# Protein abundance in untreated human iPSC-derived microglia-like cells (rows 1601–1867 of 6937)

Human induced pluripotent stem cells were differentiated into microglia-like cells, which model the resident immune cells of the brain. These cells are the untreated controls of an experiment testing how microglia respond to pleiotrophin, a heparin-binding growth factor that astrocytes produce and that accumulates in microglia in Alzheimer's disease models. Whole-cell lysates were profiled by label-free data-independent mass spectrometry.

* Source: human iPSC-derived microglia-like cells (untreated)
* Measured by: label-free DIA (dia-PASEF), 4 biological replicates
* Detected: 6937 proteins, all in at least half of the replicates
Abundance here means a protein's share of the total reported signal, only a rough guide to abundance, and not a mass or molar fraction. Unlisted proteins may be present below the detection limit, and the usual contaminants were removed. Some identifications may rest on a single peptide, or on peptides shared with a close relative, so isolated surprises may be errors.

* FAM120A (Constitutive coactivator of PPAR-gamma-like protein 1); 86 ppm
* ABR (Active breakpoint cluster region-related protein); 86 ppm
* MTDH (Protein LYRIC); 85 ppm
* SDHC (Succinate dehydrogenase cytochrome b560 subunit, mitochondrial); 85 ppm
* TM9SF3 (Transmembrane 9 superfamily member 3); 85 ppm
* APAF1 (Apoptotic protease-activating factor 1); 85 ppm
* ACOX1 (Peroxisomal acyl-coenzyme A oxidase 1); 85 ppm
* SNRNP40 (U5 small nuclear ribonucleoprotein 40 kDa protein); 85 ppm
* MT-ND5 (NADH-ubiquinone oxidoreductase chain 5); 85 ppm
* TRNT1 (CCA tRNA nucleotidyltransferase 1, mitochondrial); 85 ppm
* ARAP1 (Arf-GAP with Rho-GAP domain, ANK repeat and PH domain-containing protein 1); 85 ppm
* PPFIBP2 (Liprin-beta-2); 85 ppm
* HK2 (Hexokinase-2); 85 ppm
* DAP3 (Small ribosomal subunit protein mS29); 85 ppm
* CAB39 (Calcium-binding protein 39); 85 ppm
* EXOC4 (Exocyst complex component 4); 85 ppm
* TP53RK (EKC/KEOPS complex subunit TP53RK); 85 ppm
* ECI1 (Enoyl-CoA delta isomerase 1, mitochondrial); 84 ppm
* CNOT1 (CCR4-NOT transcription complex subunit 1); 84 ppm
* ALAD (Delta-aminolevulinic acid dehydratase); 84 ppm
* INTS4 (Integrator complex subunit 4); 84 ppm
* HGSNAT (Heparan-alpha-glucosaminide N-acetyltransferase); 84 ppm
* ANK2 (Ankyrin-2); 84 ppm
* SMARCC1 (SWI/SNF complex subunit SMARCC1); 84 ppm
* EEFSEC (Selenocysteine-specific elongation factor); 84 ppm
* NCBP1 (Nuclear cap-binding protein subunit 1); 84 ppm
* THOC6 (THO complex subunit 6); 84 ppm
* TRIM21 (E3 ubiquitin-protein ligase TRIM21); 84 ppm
* TMEM33 (Transmembrane protein 33); 84 ppm
* NSUN2 (RNA cytosine C(5)-methyltransferase NSUN2); 83 ppm
* MAP2K2 (Dual specificity mitogen-activated protein kinase kinase 2); 83 ppm
* GNA11 (Guanine nucleotide-binding protein subunit alpha-11); 83 ppm
* PRRC1 (Protein PRRC1); 83 ppm
* EML2 (Echinoderm microtubule-associated protein-like 2); 83 ppm
* DPYD (Dihydropyrimidine dehydrogenase [NADP(+)]); 83 ppm
* MPP1 (55 kDa erythrocyte membrane protein); 83 ppm
* CTNNBL1 (Beta-catenin-like protein 1); 83 ppm
* GMPS (GMP synthase [glutamine-hydrolyzing]); 83 ppm
* COX8A (Cytochrome c oxidase subunit 8A, mitochondrial); 83 ppm
* HUWE1 (E3 ubiquitin-protein ligase HUWE1); 83 ppm
* ACSS2 (Acetyl-coenzyme A synthetase, cytoplasmic); 82 ppm
* CARS1 (Cysteine--tRNA ligase, cytoplasmic); 82 ppm
* PML (Protein PML); 82 ppm
* MPI (Mannose-6-phosphate isomerase); 82 ppm
* GAK (Cyclin-G-associated kinase); 82 ppm
* SLC35F6 (Solute carrier family 35 member F6); 82 ppm
* MRPL9 (Large ribosomal subunit protein bL9m); 82 ppm
* PPIH (Peptidyl-prolyl cis-trans isomerase H); 82 ppm
* EIF5B (Eukaryotic translation initiation factor 5B); 82 ppm
* PDP1 ([Pyruvate dehydrogenase [acetyl-transferring]]-phosphatase 1, mitochondrial); 82 ppm
* DGLUCY (D-glutamate cyclase, mitochondrial); 82 ppm
* PGRMC2 (Membrane-associated progesterone receptor component 2); 81 ppm
* TUBG1 (Tubulin gamma-1 chain); 81 ppm
* CHMP1B (Charged multivesicular body protein 1b); 81 ppm
* SORL1 (Sortilin-related receptor); 81 ppm
* DAGLB (Diacylglycerol lipase-beta); 81 ppm
* BHMT (Betaine--homocysteine S-methyltransferase 1); 81 ppm
* UBA2 (SUMO-activating enzyme subunit 2); 81 ppm
* TLR2 (Toll-like receptor 2); 81 ppm
* RSL1D1 (Ribosomal L1 domain-containing protein 1); 81 ppm
* NIBAN1 (Protein Niban 1); 81 ppm
* CAB39L (Calcium-binding protein 39-like); 81 ppm
* TMEM104 (Transmembrane protein 104); 81 ppm
* ZNF207 (BUB3-interacting and GLEBS motif-containing protein ZNF207); 81 ppm
* ACADS (Short-chain specific acyl-CoA dehydrogenase, mitochondrial); 81 ppm
* SH3GLB1 (Endophilin-B1); 81 ppm
* MRPL15 (Large ribosomal subunit protein uL15m); 81 ppm
* WDR77 (Methylosome protein WDR77); 81 ppm
* SFXN1 (Sideroflexin-1); 81 ppm
* PIP4K2B (Phosphatidylinositol 5-phosphate 4-kinase type-2 beta); 81 ppm
* SIPA1 (Signal-induced proliferation-associated protein 1); 81 ppm
* GPNMB (Transmembrane glycoprotein NMB); 81 ppm
* PRPF6 (Pre-mRNA-processing factor 6); 81 ppm
* FNBP1 (Formin-binding protein 1); 81 ppm
* FARSA (Phenylalanine--tRNA ligase alpha subunit); 80 ppm
* DHRS7 (Dehydrogenase/reductase SDR family member 7); 80 ppm
* PURA (Transcriptional activator protein Pur-alpha); 80 ppm
* ABHD11 (sn-1-specific diacylglycerol lipase ABHD11); 80 ppm
* H1-0 (Histone H1.0); 80 ppm
* NUP155 (Nuclear pore complex protein Nup155); 80 ppm
* ARL3 (ADP-ribosylation factor-like protein 3); 80 ppm
* RUFY1 (RUN and FYVE domain-containing protein 1); 80 ppm
* LRRC25 (Leucine-rich repeat-containing protein 25); 80 ppm
* GFUS (GDP-L-fucose synthase); 80 ppm
* SOAT1 (Sterol O-acyltransferase 1); 80 ppm
* TIMM44 (Mitochondrial import inner membrane translocase subunit TIM44); 80 ppm
* MRPS7 (Small ribosomal subunit protein uS7m); 80 ppm
* IGF2R (Cation-independent mannose-6-phosphate receptor); 80 ppm
* GTPBP4 (GTP-binding protein 4); 80 ppm
* MAP4K4 (Mitogen-activated protein kinase kinase kinase kinase 4); 80 ppm
* EPHB3 (Ephrin type-B receptor 3); 79 ppm
* CSNK2B (Casein kinase II subunit beta); 79 ppm
* PTBP3 (Polypyrimidine tract-binding protein 3); 79 ppm
* TPR (Nucleoprotein TPR); 79 ppm
* PFAS (Phosphoribosylformylglycinamidine synthase); 79 ppm
* EIF4G3 (Eukaryotic translation initiation factor 4 gamma 3); 79 ppm
* DEF6 (Differentially expressed in FDCP 6 homolog); 79 ppm
* FN1 (Fibronectin); 79 ppm
* SCAMP2 (Secretory carrier-associated membrane protein 2); 79 ppm
* TXNRD2 (Thioredoxin reductase 2, mitochondrial); 79 ppm
* ERG28 (Ergosterol biosynthetic protein 28 homolog); 79 ppm
* BCLAF1 (Bcl-2-associated transcription factor 1); 79 ppm
* MVD (Diphosphomevalonate decarboxylase); 79 ppm
* EIF3H (Eukaryotic translation initiation factor 3 subunit H); 79 ppm
* CARM1 (Histone-arginine methyltransferase CARM1); 79 ppm
* DNAJC8 (DnaJ homolog subfamily C member 8); 79 ppm
* FAHD1 (Oxaloacetate tautomerase FAHD1, mitochondrial); 78 ppm
* RMDN1 (Regulator of microtubule dynamics protein 1); 78 ppm
* MRPS28 (Small ribosomal subunit protein bS1m); 78 ppm
* TBC1D15 (TBC1 domain family member 15); 78 ppm
* ABT1 (Activator of basal transcription 1); 78 ppm
* CD63 (CD63 antigen); 78 ppm
* PDHX (Pyruvate dehydrogenase protein X component, mitochondrial); 78 ppm
* PLAA (Phospholipase A-2-activating protein); 78 ppm
* MRE11 (Double-strand break repair protein MRE11); 78 ppm
* TRAPPC1 (Trafficking protein particle complex subunit 1); 78 ppm
* PMM2 (Phosphomannomutase 2); 78 ppm
* TMEM43 (Transmembrane protein 43); 78 ppm
* CHD4 (Chromodomain-helicase-DNA-binding protein 4); 78 ppm
* RAB9A (Ras-related protein Rab-9A); 78 ppm
* NPC1 (NPC intracellular cholesterol transporter 1); 77 ppm
* PDS5B (Sister chromatid cohesion protein PDS5 homolog B); 77 ppm
* NUP98 (Nuclear pore complex protein Nup98-Nup96); 77 ppm
* C5AR1 (C5a anaphylatoxin chemotactic receptor 1); 77 ppm
* OXSR1 (Serine/threonine-protein kinase OSR1); 77 ppm
* RALA (Ras-related protein Ral-A); 77 ppm
* CTNND1 (Catenin delta-1); 77 ppm
* RALGAPA2 (Ral GTPase-activating protein subunit alpha-2); 77 ppm
* EIF5 (Eukaryotic translation initiation factor 5); 77 ppm
* CCDC47 (PAT complex subunit CCDC47); 77 ppm
* AOAH (Acyloxyacyl hydrolase); 77 ppm
* AIP (AH receptor-interacting protein); 77 ppm
* CLASP2 (CLIP-associating protein 2); 77 ppm
* SUPT16H (FACT complex subunit SPT16); 77 ppm
* SNX18 (Sorting nexin-18); 77 ppm
* PTCD3 (Small ribosomal subunit protein mS39); 76 ppm
* TMC8 (Transmembrane channel-like protein 8); 76 ppm
* DDX23 (Probable ATP-dependent RNA helicase DDX23); 76 ppm
* TOMM22 (Mitochondrial import receptor subunit TOM22 homolog); 76 ppm
* SCYL1 (N-terminal kinase-like protein); 76 ppm
* ATOX1 (Copper transport protein ATOX1); 76 ppm
* NDUFB1 (NADH dehydrogenase [ubiquinone] 1 beta subcomplex subunit 1); 76 ppm
* CSF2RA (Granulocyte-macrophage colony-stimulating factor receptor subunit alpha); 76 ppm
* MRPL58 (Large ribosomal subunit protein mL62); 76 ppm
* VPS39 (Vam6/Vps39-like protein); 76 ppm
* HDAC2 (Histone deacetylase 2); 76 ppm
* LAMTOR1 (Ragulator complex protein LAMTOR1); 76 ppm
* MRPS18B (Small ribosomal subunit protein mS40); 76 ppm
* CDK11B (Cyclin-dependent kinase 11B); 76 ppm
* DNAJA2 (DnaJ homolog subfamily A member 2); 76 ppm
* RABGGTA (Geranylgeranyl transferase type-2 subunit alpha); 76 ppm
* GABARAP (Gamma-aminobutyric acid receptor-associated protein); 76 ppm
* MRPL44 (Large ribosomal subunit protein mL44); 75 ppm
* DCTN3 (Dynactin subunit 3); 75 ppm
* TAPBP (Tapasin); 75 ppm
* CSTF1 (Cleavage stimulation factor subunit 1); 75 ppm
* MRPS22 (Small ribosomal subunit protein mS22); 75 ppm
* PNPO (Pyridoxine-5'-phosphate oxidase); 75 ppm
* CKAP5 (Cytoskeleton-associated protein 5); 75 ppm
* TKFC (Triokinase/FMN cyclase); 75 ppm
* DERA (Deoxyribose-phosphate aldolase); 75 ppm
* DUSP23 (Dual specificity protein phosphatase 23); 75 ppm
* PXDNL (Probable oxidoreductase PXDNL); 75 ppm
* CARD9 (Caspase recruitment domain-containing protein 9); 75 ppm
* ITGA5 (Integrin alpha-5); 75 ppm
* SMAP2 (Stromal membrane-associated protein 2); 75 ppm
* ADGRE3 (Adhesion G protein-coupled receptor E3); 75 ppm
* NDRG3 (Protein NDRG3); 75 ppm
* CTPS1 (CTP synthase 1); 74 ppm
* TNFAIP8 (Tumor necrosis factor alpha-induced protein 8); 74 ppm
* RABIF (Guanine nucleotide exchange factor MSS4); 74 ppm
* QTRT1 (Queuine tRNA-ribosyltransferase catalytic subunit 1); 74 ppm
* GYS1 (Glycogen [starch] synthase, muscle); 74 ppm
* GMPR (GMP reductase 1); 74 ppm
* SMC3 (Structural maintenance of chromosomes protein 3); 74 ppm
* NFS1 (Cysteine desulfurase); 74 ppm
* SEC24D (Protein transport protein Sec24D); 74 ppm
* AQR (RNA helicase aquarius); 74 ppm
* OPA1 (Dynamin-like GTPase OPA1, mitochondrial); 74 ppm
* NAT10 (RNA cytidine acetyltransferase); 74 ppm
* RAB20 (Ras-related protein Rab-20); 73 ppm
* PSMD9 (26S proteasome non-ATPase regulatory subunit 9); 73 ppm
* ACSS1 (Acetyl-coenzyme A synthetase 2-like, mitochondrial); 73 ppm
* MYO1C (Unconventional myosin-Ic); 73 ppm
* MTHFR (Methylenetetrahydrofolate reductase (NADPH)); 73 ppm
* PKN1 (Serine/threonine-protein kinase N1); 73 ppm
* IDE (Insulin-degrading enzyme); 73 ppm
* MT-ND3 (NADH-ubiquinone oxidoreductase chain 3); 73 ppm
* AGPS (Alkyldihydroxyacetonephosphate synthase, peroxisomal); 73 ppm
* CPSF1 (Cleavage and polyadenylation specificity factor subunit 1); 73 ppm
* ANPEP (Aminopeptidase N); 73 ppm
* ACO1 (Cytoplasmic aconitate hydratase); 73 ppm
* EIF2B1 (Translation initiation factor eIF2B subunit alpha); 73 ppm
* PITHD1 (PITH domain-containing protein 1); 73 ppm
* MTX2 (Metaxin-2); 72 ppm
* TOM1 (Target of Myb1 membrane trafficking protein); 72 ppm
* UBE2V2 (Ubiquitin-conjugating enzyme E2 variant 2); 72 ppm
* RBM25 (RNA-binding protein 25); 72 ppm
* COX6A1 (Cytochrome c oxidase subunit 6A1, mitochondrial); 72 ppm
* CAPRIN1 (Caprin-1); 72 ppm
* GSTM4 (Glutathione S-transferase Mu 4); 72 ppm
* POFUT1 (GDP-fucose protein O-fucosyltransferase 1); 72 ppm
* CD36 (Platelet glycoprotein 4); 72 ppm
* FIS1 (Mitochondrial fission 1 protein); 72 ppm
* CCAR1 (Cell division cycle and apoptosis regulator protein 1); 72 ppm
* ALDH4A1 (Delta-1-pyrroline-5-carboxylate dehydrogenase, mitochondrial); 72 ppm
* MRPS26 (Small ribosomal subunit protein mS26); 71 ppm
* VPS33A (Vacuolar protein sorting-associated protein 33A); 71 ppm
* INPPL1 (Phosphatidylinositol 3,4,5-trisphosphate 5-phosphatase 2); 71 ppm
* SRRM1 (Serine/arginine repetitive matrix protein 1); 71 ppm
* CLIC4 (Chloride intracellular channel protein 4); 71 ppm
* SRPRA (Signal recognition particle receptor subunit alpha); 71 ppm
* SNTB1 (Beta-1-syntrophin); 71 ppm
* PLIN3 (Perilipin-3); 71 ppm
* CX3CL1 (Fractalkine); 71 ppm
* LACC1 (Purine nucleoside phosphorylase LACC1); 71 ppm
* SELENOH (Selenoprotein H); 71 ppm
* CHD3 (Chromodomain-helicase-DNA-binding protein 3); 71 ppm
* PUS1 (Pseudouridylate synthase 1 homolog); 71 ppm
* DCAF8 (DDB1- and CUL4-associated factor 8); 71 ppm
* DDX46 (Probable ATP-dependent RNA helicase DDX46); 71 ppm
* TRAPPC5 (Trafficking protein particle complex subunit 5); 70 ppm
* TTLL12 (Tubulin--tyrosine ligase-like protein 12); 70 ppm
* CTBS (Di-N-acetylchitobiase); 70 ppm
* NDUFV2 (NADH dehydrogenase [ubiquinone] flavoprotein 2, mitochondrial); 70 ppm
* GNG5B/GNG5 (Guanine nucleotide-binding protein G(I)/G(S)/G(O) subunit gamma-5B); 70 ppm
* PIK3AP1 (Phosphoinositide 3-kinase adapter protein 1); 70 ppm
* PPP3CA (Protein phosphatase 3 catalytic subunit alpha); 70 ppm
* FGD2 (FYVE, RhoGEF and PH domain-containing protein 2); 70 ppm
* HMOX2 (Heme oxygenase 2); 70 ppm
* CCAR2 (Cell cycle and apoptosis regulator protein 2); 70 ppm
* MT-ND6 (NADH-ubiquinone oxidoreductase chain 6); 70 ppm
* EML4 (Echinoderm microtubule-associated protein-like 4); 70 ppm
* EEA1 (Early endosome antigen 1); 70 ppm
* GLG1 (Golgi apparatus protein 1); 70 ppm
* SF3A1 (Splicing factor 3A subunit 1); 70 ppm
* CCR1 (C-C chemokine receptor type 1); 70 ppm
* ARL6IP1 (ADP-ribosylation factor-like protein 6-interacting protein 1); 70 ppm
* GNL2 (Nucleolar GTP-binding protein 2); 70 ppm
* TMEM160 (Transmembrane protein 160); 70 ppm
* CDK5 (Cyclin-dependent kinase 5); 70 ppm
* NUP107 (Nuclear pore complex protein Nup107); 70 ppm
* NLN (Neurolysin, mitochondrial); 70 ppm
* PAIP1 (Polyadenylate-binding protein-interacting protein 1); 69 ppm
* UBA7 (Ubiquitin-like modifier-activating enzyme 7); 69 ppm
* CD101 (Immunoglobulin superfamily member 2); 69 ppm
* LSM12 (Protein LSM12); 69 ppm
* FAM98B (Protein FAM98B); 69 ppm
* IFITM1/IFITM3/IFITM2 (Interferon-induced transmembrane protein 1); 69 ppm
* SLC6A6 (Sodium- and chloride-dependent taurine transporter); 69 ppm
* TBL2 (Transducin beta-like protein 2); 69 ppm
* SHTN1 (Shootin-1); 69 ppm
* FDXR (NADPH:adrenodoxin oxidoreductase, mitochondrial); 69 ppm
* ABAT (4-aminobutyrate aminotransferase, mitochondrial); 69 ppm
* KGD4 (Alpha-ketoglutarate dehydrogenase component 4); 69 ppm
* STARD3NL (STARD3 N-terminal-like protein); 69 ppm
* EIF3K (Eukaryotic translation initiation factor 3 subunit K); 69 ppm
* HPCAL1 (Hippocalcin-like protein 1); 69 ppm
* ALCAM (CD166 antigen); 69 ppm
* FHOD1 (FH1/FH2 domain-containing protein 1); 69 ppm
* NUDCD2 (NudC domain-containing protein 2); 69 ppm
* NINJ1 (Ninjurin-1); 68 ppm
* CD2AP (CD2-associated protein); 68 ppm
* RPIA (Ribose-5-phosphate isomerase); 68 ppm
* MRPS16 (Small ribosomal subunit protein bS16m); 68 ppm
* ECI2 (Enoyl-CoA delta isomerase 2); 68 ppm
* NUP85 (Nuclear pore complex protein Nup85); 68 ppm